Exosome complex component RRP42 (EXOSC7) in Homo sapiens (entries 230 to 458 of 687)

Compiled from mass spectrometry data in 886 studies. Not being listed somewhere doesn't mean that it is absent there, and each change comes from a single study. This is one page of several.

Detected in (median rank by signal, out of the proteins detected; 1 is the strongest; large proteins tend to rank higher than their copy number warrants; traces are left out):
* Caki-1 cells — rank 1700 of 3400 (1 study)
* neural progenitor cells — rank 2600 of 7300 (3 studies, 1400 to 3100)
* choroid plexus organoids — rank 2400 of 6300 (1 study)
* BE(2)-C cells — rank 2200 of 5400 (2 studies, 1600 to 2800)
* Calu-3 cells — rank 2600 of 7400 (2 studies, 2200 to 3100)
* lentoid bodies — rank 2800 of 8700 (1 study)
* MDA-MB-231 cells — rank 2100 of 4700 (33 studies, middle half 1700 to 2500)
* HaCaT cells (Homo sapiens with Human alphaherpesvirus 1) — rank 2300 of 5800 (1 study)
* OKF6/TERT1 cells — rank 1900 of 4100 (1 study)
* SK-MEL-2 cells — rank 2500 of 6600 (1 study)
* NCI-H292 cells — rank 2300 of 6000 (1 study)
* NLF cells — rank 1800 of 3600 (1 study)
* PC-3 cells — rank 2500 of 6600 (8 studies, middle half 2200 to 2900)
* chronic lymphocytic leukemia cells — rank 1800 of 3600 (2 studies, 1600 to 2100)
* giant cell tumor of bone cells — rank 2600 of 7000 (1 study)
* HSMM-C3 cells — rank 2000 of 4100 (1 study)
* glioma stem cells — rank 2600 of 7000 (3 studies, 1300 to 3500)
* HFFF-TERT fibroblasts (Homo sapiens with Human betaherpesvirus 5) — rank 2600 of 7000 (2 studies, 1700 to 3400)
* naive pluripotent stem cells — rank 2000 of 4300 (1 study)
* bone marrow mesenchymal progenitor cells — rank 1800 of 3500 (1 study)
* memory T cells — rank 2300 of 5500 (1 study)
* SKM-1 cells — rank 2400 of 6000 (1 study)
* 22Rv1 cells — rank 2400 of 6000 (5 studies, 2000 to 5000)
* fibroblasts (Homo sapiens with Murine respirovirus) — rank 2700 of 7300 (1 study)
* H4 neuroglioma cells — rank 1800 of 3500 (1 study)
* IMR-90 cells — rank 2700 of 7500 (1 study)
* PeTa cells — rank 1900 of 3700 (1 study)
* colorectal cancer organoids — rank 2500 of 6300 (2 studies, 1900 to 3000)
* glioblastoma primary cells — rank 1800 of 3200 (1 study)
* iPSC-derived podocytes — rank 1800 of 3400 (1 study)
* cerebral organoids — rank 2400 of 6100 (7 studies, 1900 to 3800)
* skin organoid epidermis — rank 2600 of 7100 (1 study)
* osteosarcoma cells — rank 2600 of 7100 (1 study)
* jejunal enteroids — rank 2600 of 6700 (1 study)
* MCF-7 cells — rank 2500 of 6100 (22 studies, middle half 2000 to 2900)
* RC-K8 cells — rank 2800 of 7800 (1 study)
* SW1463 cells — rank 2900 of 8600 (1 study)
* AsPC-1 cells — rank 2300 of 5300 (2 studies)
* Huh7 xenograft tumor (Homo sapiens with Mus musculus) — rank 2100 of 4400 (1 study)
* SET-2 cells — rank 2400 of 5900 (1 study)
* lung — rank 3000 of 8800 (3 studies, 2300 to 3700)
* DLD-1 cells — rank 2100 of 4200 (8 studies, middle half 1900 to 2200)
* CHLA-266 cells — rank 1700 of 2700 (1 study)
* pericytes — rank 2600 of 6500 (1 study)
* HPB-ALL cells — rank 1800 of 3200 (1 study)
* Calu-3 cells (Homo sapiens with Severe acute respiratory syndrome coronavirus 2) — rank 2700 of 7400 (3 studies, 2300 to 3000)
* A549 cells (Homo sapiens with Severe acute respiratory syndrome coronavirus 2) — rank 2200 of 4500 (3 studies, 1600 to 2400)
* HCC1937 cells — rank 2000 of 4100 (1 study)
* SD-1 cells — rank 2400 of 5700 (1 study)
* NCH82 cells — rank 1600 of 2600 (1 study)
* OMM2.3 cells — rank 1800 of 3300 (1 study)
* MCF7 and T47D cells — rank 2800 of 7400 (1 study)
* NCI-H838 cells — rank 1800 of 3100 (1 study)
* A-498 cells — rank 2300 of 5300 (2 studies, 2000 to 2700)
* HCCLM3 cells — rank 2400 of 5800 (1 study)
* HMEC-1 cells — rank 1900 of 3300 (1 study)
* Capan-2 cells — rank 1900 of 3700 (2 studies, 1700 to 2200)
* PNT1A cells — rank 2300 of 5300 (1 study)
* umbilical vein endothelial cells — rank 2500 of 5900 (2 studies, 2200 to 2800)
* THP-1 cells (Homo sapiens with Semliki Forest virus) — rank 2300 of 4900 (1 study)
* pericytes (Homo sapiens with Human immunodeficiency virus 1 with Severe acute respiratory syndrome coronavirus 2) — rank 2600 of 6500 (1 study)
* iPSC-derived macrophages — rank 3100 of 9100 (1 study)
* MRC-5 cells (Homo sapiens with Simian adenovirus Y25 with Severe acute respiratory syndrome coronavirus 2) — rank 2500 of 5900 (1 study)
* LM3 cells — rank 2400 of 5300 (1 study)
* cultured cancer cells — rank 3000 of 8300 (1 study)
* AMO-1 cells — rank 2400 of 5300 (1 study)
* BT40 cells — rank 2200 of 4600 (1 study)
* HSB-2 cells — rank 1900 of 3300 (1 study)
* HPAF-II cells — rank 2300 of 4900 (1 study)
* WPMY-1 cells — rank 1800 of 3100 (1 study)
* LOUCY cells — rank 2000 of 3600 (1 study)
* Caki-2 cells — rank 1900 of 3300 (1 study)
* HSC-6 cells — rank 1900 of 3200 (1 study)
* medulloblastoma — rank 2900 of 7700 (2 studies, 2400 to 3400)
* EBC-1 cells — rank 2300 of 5000 (2 studies, 2000 to 2600)
* NCI-H929 cells — rank 3100 of 8500 (1 study)
* tonsil — rank 2300 of 5000 (1 study)
* pericytes (Homo sapiens with Severe acute respiratory syndrome coronavirus 2) — rank 2700 of 6500 (1 study)
* PLB-985 cells — rank 2600 of 5900 (1 study)
* bone marrow mesenchymal stem cells — rank 2800 of 7100 (1 study)
* EOL-1 cells — rank 2500 of 5900 (1 study)
* KM12L4a cells — rank 2500 of 5600 (1 study)
* prostate cancer organoids — rank 2800 of 7100 (1 study)
* RPTEC/TERT1 cells — rank 1900 of 3300 (2 studies, 1500 to 2400)
* acute myeloid leukemia cells — rank 2200 of 4300 (1 study)
* PEER cells — rank 1900 of 3400 (1 study)
* luminal progenitor cells — rank 2600 of 5800 (1 study)
* tumor — rank 2600 of 6200 (1 study)
* MRC-5 cells — rank 2600 of 5900 (1 study)
* SIG-M5 cells — rank 2600 of 5800 (1 study)
* BT-474 cells — rank 2600 of 6100 (3 studies, 2100 to 3200)
* AC16 cells — rank 2700 of 6500 (2 studies, 2500 to 2900)
* coronary artery endothelial cells — rank 2300 of 4700 (3 studies, 2000 to 2800)
* DAOY cells — rank 2600 of 5900 (2 studies, 2400 to 2800)
* iPSC-derived cortical neurons — rank 2500 of 5500 (2 studies)
* U937 cells — rank 2500 of 5400 (6 studies, 1500 to 3000)
* HepAD38 cells — rank 2200 of 4400 (1 study)
* MM.1S cells — rank 2500 of 5600 (8 studies, middle half 2300 to 2800)
* SK-N-BE(2) cells — rank 2500 of 5600 (1 study)
* iPSC-derived endothelial cells — rank 2800 of 6700 (1 study)
* mesangial cells — rank 2800 of 6800 (1 study)
* dermal microvascular endothelial cells — rank 2800 of 6700 (2 studies, 2600 to 2900)
* fibroblasts (Homo sapiens with human cytomegalovirus) — rank 2800 of 6600 (1 study)
* CuFi-5 cells — rank 2100 of 3700 (1 study)
* MV4-11 cells — rank 2800 of 6700 (4 studies, 1400 to 4000)
* ventricular zone — rank 1700 of 2600 (1 study)
* H9 embryonic stem cells — rank 2300 of 4600 (1 study)
* stem cell-derived islets — rank 2300 of 4700 (1 study)
* H1792 cells — rank 1800 of 2900 (1 study)
* CD4+CCR6+ T cells — rank 2400 of 5000 (1 study)
* THP-1 macrophages — rank 2600 of 5500 (6 studies, 2000 to 3500)
* neutrophils — rank 2400 of 5000 (1 study)
* A2780 cells — rank 3000 of 7300 (3 studies, 1800 to 3000)
* fibroblasts (Homo sapiens with Human betaherpesvirus 5) — rank 2900 of 6900 (1 study)
* H1975 cells — rank 1900 of 3000 (1 study)
* iPSC-derived neural cells — rank 3200 of 8300 (1 study)
* BT-549 cells — rank 2900 of 7000 (3 studies, 2300 to 3100)
* HFF-1 cells — rank 2500 of 5400 (3 studies, 2500 to 3900)
* Panc-1 cells — rank 2800 of 6600 (5 studies, 2300 to 4400)
* adipose-derived stem cells — rank 1900 of 3100 (1 study)
* PEO1 cells — rank 2800 of 6300 (1 study)
* CD34+ hematopoietic stem/progenitor cells — rank 2900 of 7000 (1 study)
* MDA-MB-231-LM2 cells — rank 2600 of 5600 (1 study)
* MCF10A cells — rank 3000 of 7200 (5 studies, 1900 to 3300)
* SK-MEL-239 cells — rank 2400 of 4700 (1 study)
* iPSC-derived myoblasts — rank 2600 of 5700 (1 study)
* ChiPS4 cells — rank 2200 of 3900 (1 study)
* H441 cells — rank 3100 of 7600 (3 studies, 1800 to 3300)
* vertebra bone marrow — rank 2600 of 5400 (1 study)
* LNCaP AI cells — rank 2900 of 6700 (1 study)
* K029A cells — rank 2900 of 6600 (1 study)
* HGEK-16 gingival keratinocytes (Homo sapiens with Aggregatibacter aphrophilus with Aggregatibacter actinomycetemcomitans) — rank 2000 of 3300 (1 study)
* epidermis of skin equivalent — rank 2200 of 3700 (1 study)
* embryoid bodies — rank 3000 of 7200 (1 study)
* RS4;11 cells — rank 2700 of 5800 (1 study)
* MUTZ-3 cells — rank 2300 of 4200 (1 study)
* brain endothelial cells — rank 3300 of 8500 (1 study)
* Patu-T cells — rank 1900 of 2800 (1 study)
* Ramos cells — rank 2400 of 4500 (5 studies, 1700 to 4200)
* iPSC-derived cardiomyocytes — rank 2800 of 6200 (3 studies, 1800 to 3300)
* HGEK-16 gingival keratinocytes (Homo sapiens with Aggregatibacter aphrophilus) — rank 2100 of 3300 (1 study)
* MDA-MB-468 cells — rank 2900 of 6700 (3 studies, 2900 to 3500)
* Mono-Mac-6 cells — rank 2800 of 6000 (1 study)
* Ishikawa cells — rank 2600 of 5400 (2 studies, 1800 to 3400)
* H4 cells — rank 2600 of 5100 (1 study)
* articular chondrocytes — rank 3100 of 7200 (1 study)
* OVCAR-3 cells — rank 3400 of 8700 (2 studies, 2700 to 4100)
* iPSC-derived cardioids — rank 2500 of 4600 (1 study)
* MEG-01 cells — rank 3100 of 7300 (2 studies, 2900 to 3300)
* HFF-1 cells (Homo sapiens with Human betaherpesvirus 5) — rank 2600 of 5100 (1 study)
* TEX cells — rank 3000 of 6800 (1 study)
* SKOV3-IP1 cells — rank 2900 of 6300 (1 study)
* HFFF2 cells (Homo sapiens with Human betaherpesvirus 5) — rank 3000 of 6800 (1 study)
* endothelial colony forming cells — rank 3300 of 8300 (1 study)
* kidney organoids — rank 2400 of 4200 (1 study)
* SK-HEP-1 cells — rank 2200 of 3600 (1 study)
* dermal lymphatic endothelial cells — rank 2500 of 4600 (1 study)
* SK-BR-3 cells — rank 2800 of 5700 (2 studies, 2000 to 3500)
* HGEK-16 gingival keratinocytes (Homo sapiens with Aggregatibacter actinomycetemcomitans) — rank 2100 of 3300 (1 study)
* HEL92.1.7 cells — rank 2800 of 5800 (1 study)
* ML-2 cells — rank 2800 of 5800 (1 study)
* GSC456 glioblastoma stem cells — rank 3100 of 7000 (1 study)
* CD8+ T cell clones — rank 2000 of 2800 (1 study)
* patient-derived glioblastoma cells — rank 2400 of 4100 (1 study)
* GAMG cells — rank 3100 of 7000 (2 studies, 2200 to 4100)
* transplanted colon organoids — rank 2600 of 4700 (1 study)
* astrocytes (Homo sapiens with Human immunodeficiency virus 1 with Severe acute respiratory syndrome coronavirus 2) — rank 2800 of 5600 (1 study)
* pluripotent stem cell-derived neurons — rank 2400 of 4100 (1 study)
* stem cell-derived cerebral organoids — rank 2800 of 5600 (1 study)
* lymphoblastoid cells — rank 2300 of 3600 (2 studies, 1800 to 2700)
* cholangiocytes — rank 3200 of 7500 (1 study)
* HGEK-16 gingival keratinocytes — rank 2100 of 3100 (1 study)
* N/TERT keratinocytes — rank 2600 of 4700 (1 study)
* urothelial cells — rank 3300 of 7500 (1 study)
* renal proximal tubular epithelial cells — rank 3300 of 7500 (1 study)
* renal proximal tubular epithelial cells (Homo sapiens with BK polyomavirus) — rank 3300 of 7500 (1 study)
* skin-derived mast cells — rank 2400 of 4100 (1 study)
* PL-21 cells — rank 2900 of 5700 (1 study)
* Huh7 cells (Homo sapiens with MERS coronavirus) — rank 3100 of 6900 (1 study)
* aortic endothelial cells — rank 3000 of 6100 (2 studies, 2500 to 3400)
* medulloblastoma tumor — rank 3500 of 8300 (1 study)
* aortic smooth muscle cells — rank 2800 of 5300 (1 study)
* Burkitt lymphoma tumor — rank 2700 of 4900 (1 study)
* dental pulp stem cells — rank 2500 of 4400 (1 study)
* NCI-H2030 cells — rank 2900 of 5600 (2 studies, 2800 to 3000)
* stem cell-derived cardiomyocyte aggregates — rank 2400 of 4000 (1 study)
* microglia — rank 3300 of 7200 (1 study)
* NB1 cells — rank 3500 of 8300 (2 studies, 2700 to 4300)
* CHME3 cells — rank 2400 of 3800 (1 study)
* brain microvascular endothelial cells — rank 2700 of 4900 (5 studies, 2100 to 3200)
* urothelial cells (Homo sapiens with BK polyomavirus) — rank 3300 of 7500 (1 study)
* limbal epithelial stem cells — rank 2500 of 4100 (1 study)
* astrocytes (Homo sapiens with Severe acute respiratory syndrome coronavirus 2) — rank 2900 of 5600 (1 study)
* granulosa cells — rank 2800 of 5200 (2 studies)
* SCC13 cells — rank 2600 of 4400 (1 study)
* pancreatic neuroendocrine neoplasm — rank 3200 of 7000 (1 study)
* melanoma — rank 3300 of 7300 (3 studies, 1600 to 4200)
* ES-2 cells — rank 2700 of 4800 (1 study)
* skin fibroblasts — rank 2600 of 4500 (5 studies, 2200 to 6200)
* SCC-25 cells — rank 2200 of 3300 (1 study)
* SK-N-SH cells — rank 2200 of 3300 (1 study)
* pancreatic duct-like organoids — rank 2800 of 5200 (2 studies, 2400 to 3200)
* pelvis bone marrow — rank 2900 of 5500 (1 study)
* SNU-387 cells — rank 3100 of 6300 (2 studies, 2200 to 4000)
* iPSC-derived astrocytes — rank 3100 of 6100 (2 studies, 2900 to 3300)
* astrocytes — rank 3000 of 5600 (1 study)
* COR-L24 cells — rank 3600 of 8500 (1 study)
* colorectal tumor — rank 3600 of 8000 (2 studies, 2000 to 5100)
* pelvis — rank 2900 of 5400 (1 study)
* BxPC-3 cells — rank 2300 of 3400 (1 study)
* neuroblastoma cells — rank 2500 of 3800 (1 study)
* SK-N-BE(2) cells (Homo sapiens with Human alphaherpesvirus 3) — rank 3000 of 5600 (1 study)
* HUVEC — rank 3200 of 6500 (5 studies, 1900 to 4000)
* SK-OV-3 cells — rank 2700 of 4400 (2 studies, 2500 to 2800)
* kidney tubular epithelial cells — rank 3900 of 9200 (1 study)
* bladder cancer cell lines — rank 2800 of 4900 (1 study)
* lung endothelial cells — rank 3700 of 8500 (1 study)
* testis — rank 3100 of 5700 (1 study)
* UT-7 cells — rank 3100 of 5900 (1 study)
* endothelial cells — rank 2700 of 4300 (1 study)
* lung tumor — rank 3300 of 6600 (3 studies, 3300 to 3500)
* trophoblast stem cells — rank 2900 of 5200 (2 studies, 2300 to 3600)
* THP-1 macrophages (Homo sapiens with Vaccinia virus) — rank 3500 of 7200 (1 study)
* synovial membrane — rank 3400 of 7000 (1 study)
* peripheral blood mononuclear cells — rank 3200 of 6100 (4 studies, 2700 to 3700)
* cancer-associated fibroblasts — rank 3400 of 6700 (2 studies, 2600 to 4100)
* HLE-B3 cells — rank 2800 of 4600 (1 study)
* mesenchymal stem cells — rank 3400 of 6900 (2 studies, 3200 to 3700)
* pleura — rank 3100 of 5500 (1 study)